Title: Rattus norvegicus Zinc finger protein 516 (Zfp516) [A0A0G2K242]

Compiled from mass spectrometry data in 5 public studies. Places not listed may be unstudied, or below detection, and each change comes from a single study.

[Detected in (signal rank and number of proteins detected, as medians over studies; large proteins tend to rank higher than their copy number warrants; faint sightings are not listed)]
heart primordium	no. 1600 of 7200 (1 study)
primitive heart tube	no. 2200 of 7100 (1 study)
INS-1E cells	no. 4100 of 10000 (1 study)
neurointermediate lobe of pituitary	no. 3600 of 7400 (2 studies, 3100 to 4200)

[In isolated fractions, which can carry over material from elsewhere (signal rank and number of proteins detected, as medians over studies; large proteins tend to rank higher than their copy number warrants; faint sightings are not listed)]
INS-1E cells, nucleus	no. 2200 of 9300 (1 study)
INS-1E cells, membranes	no. 2200 of 9300 (1 study)

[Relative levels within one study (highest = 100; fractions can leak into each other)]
fractions of INS-1E cells: nucleus 100, membranes 81, whole 33, cytoplasm 3

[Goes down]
thapsigargin 200 nM (16 h) vs untreated [rat INS-1E insulinoma cells]: 1.5x (n=2)
thapsigargin 200 nM (24 h) vs untreated [rat INS-1E insulinoma cells]: 1.8x (n=2)

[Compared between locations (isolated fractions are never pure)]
cytoplasm vs total lysate [Rattus norvegicus INS-1E cells]: 14x lower (n=3)
membrane fraction vs total lysate [Rattus norvegicus INS-1E cells]: 2x higher (n=3)
nucleus vs total lysate [Rattus norvegicus INS-1E cells]: 2.9x higher (n=3)